XP_001496882.1 – peroxiredoxin-6, Equus caballus

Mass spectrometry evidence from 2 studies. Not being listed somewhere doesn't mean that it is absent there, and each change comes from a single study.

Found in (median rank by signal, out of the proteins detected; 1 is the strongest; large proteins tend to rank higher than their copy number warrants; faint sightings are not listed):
gluteal muscle; rank 85 of 310 (1 study)
conceptus; rank 480 of 730 (1 study)

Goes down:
day 12 vs day 10 of gestation [embryos of light-breed mares]: 1.7× (n=5)